== Cortisol ==

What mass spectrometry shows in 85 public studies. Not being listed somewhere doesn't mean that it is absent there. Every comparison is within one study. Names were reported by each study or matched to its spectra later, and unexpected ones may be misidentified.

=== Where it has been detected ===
- blood plasma (Homo sapiens): 35 studies
- blood serum (Homo sapiens): 17 studies
- urine (Homo sapiens): 6 studies
- blood serum (Mus musculus): 3 studies
- blood plasma (Rattus norvegicus): 3 studies
- cerebrospinal fluid (Homo sapiens): 2 studies
- blood plasma (Mus musculus): 2 studies
- liver (Mus musculus): 2 studies
- blood serum (Bos taurus): 1 study
- blood plasma (Capra hircus): 1 study
- milk (Capra hircus): 1 study
- cord blood serum (Homo sapiens): 1 study
- feces (Homo sapiens): 1 study
- pancreas (Homo sapiens): 1 study
- skin (Homo sapiens): 1 study
- keratinocytes (Homo sapiens): 1 study
- pancreatic cyst fluid (Homo sapiens): 1 study
- muscle (Homo sapiens): 1 study
- blood serum (Homo sapiens with Plasmodium falciparum): 1 study
- blood (Homo sapiens): 1 study
- thyroid (Homo sapiens): 1 study
- amniotic fluid (Homo sapiens): 1 study
- A549 cells (Homo sapiens): 1 study
- vitreous humor (Homo sapiens): 1 study
- clear cell renal cell carcinoma (Homo sapiens): 1 study
- kidney (Homo sapiens): 1 study
- liver (Macaca fascicularis): 1 study
- hepatic portal vein serum (Macaca fascicularis): 1 study
- blood plasma (Macaca mulatta): 1 study
- cecal contents (Mus musculus with Bacteroides thetaiotaomicron): 1 study
- cecal contents (Mus musculus with Clostridium sporogenes): 1 study
- cecal contents (Mus musculus with Citrobacter portucalensis): 1 study
- feces (Mus musculus with Bacteroides thetaiotaomicron): 1 study
- feces (Mus musculus with Clostridium sporogenes): 1 study
- feces (Mus musculus with Citrobacter portucalensis): 1 study
- kidney (Mus musculus): 1 study
- cecal contents (Mus musculus): 1 study
- extensor digitorum longus muscle (Mus musculus): 1 study
- soleus muscle (Mus musculus): 1 study
- rumen fluid (Ovis aries): 1 study
- blood (Papio): 1 study
- placenta (Rattus norvegicus): 1 study
- fetal liver (Rattus norvegicus): 1 study
- fetal brain (Rattus norvegicus): 1 study
- kidney (Rattus norvegicus): 1 study
- adrenal gland (Rattus norvegicus): 1 study
- cerebral cortex (Rattus norvegicus): 1 study
- feces (microbial community with Homo sapiens): 1 study

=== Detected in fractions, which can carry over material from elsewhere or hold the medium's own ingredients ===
- culture medium (Homo sapiens): 1 study
- HEC-1-A cells, culture medium (Streptococcus pyogenes with Homo sapiens): 1 study

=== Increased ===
- high-dose glucagon infusion 4 h vs before infusion — blood plasma of healthy adults with overweight or obesity — 2.2x (n=10)
- high-dose glucagon infusion 71 h vs before infusion — blood plasma of healthy adults with overweight or obesity — 1.7x (n=10)
- male vs female, sedentary controls — blood plasma of adult male F344 rats vs blood plasma of adult female F344 rats — 6.7x (n=5)
- septic shock with gram-negative bloodstream infection vs ICU controls — blood plasma of adult intensive care unit patients — 3.8x (n=21)
- septic shock vs ambulatory controls — plasma from adult humans — 2.1x (n=19)
- Plasmodium falciparum malaria vs before infection — serum of children — 1.8x (n=99)
- HCT-116 xenograft (vehicle) vs healthy mice — serum of male mice — 11x (n=5)
- simplified microbiota colonization vs germ-free — cecum content of 12-week-old mice — 1.8x (n=8)
- SPF microbiota colonization vs germ-free — cecum content of 12-week-old mice — 4.2x (n=7)

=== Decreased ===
- saline placebo infusion 4 h vs before infusion — blood plasma of healthy adults with overweight or obesity — 2x (n=10)
- conventional microbiota vs germ-free — cecal contents of adult male Swiss Webster mice — 2x (n=3)
- Bacteroides thetaiotaomicron mono-colonization vs germ-free — feces of adult male Swiss Webster mice — 2.6x (n=4)